Title: Large ribosomal subunit protein bL9 (rplI), Francisella tularensis

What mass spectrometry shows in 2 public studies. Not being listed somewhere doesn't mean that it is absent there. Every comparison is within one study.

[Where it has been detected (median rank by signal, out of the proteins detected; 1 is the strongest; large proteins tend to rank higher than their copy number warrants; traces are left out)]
  cultured cells	#38 of 1300 (1 study)

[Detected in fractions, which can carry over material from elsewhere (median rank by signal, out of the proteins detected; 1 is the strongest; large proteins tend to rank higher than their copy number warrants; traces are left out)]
  cultured cells, membranes	#18 of 1100 (1 study)

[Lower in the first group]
  membrane-enriched fraction of Francisella tularensis subsp. novicida U112 cultures; lpxD1 null mutant vs wild type, both at 21 °C: 1.6-fold (n=3)
  membrane-enriched fraction of Francisella tularensis subsp. novicida U112 cultures; lpxD1 null mutant vs wild type, both at 25 °C: 1.6-fold (n=3)